spp-23 (SaPosin-like Protein family), Caenorhabditis elegans

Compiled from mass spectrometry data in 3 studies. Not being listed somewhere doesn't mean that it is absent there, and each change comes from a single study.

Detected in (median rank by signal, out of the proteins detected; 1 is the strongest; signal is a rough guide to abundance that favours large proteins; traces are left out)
- whole body: #2100 of 4900 (2 studies, 1800 to 2500)

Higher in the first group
- UV-B (60 mJ/cm2, 6 h) vs mock treatment — whole L1 larvae of Caenorhabditis elegans (wild type N2) — 3× (n=5)
- UV-B (60 mJ/cm2, 6 h) vs mock treatment — whole L1 larvae of Caenorhabditis elegans lin-52(n771) mutants — 2.8× (n=5)

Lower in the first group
- day 15 vs day 1 of adulthood, wild type — whole adult C. elegans worms — quantified only in WT day 1 (n=4)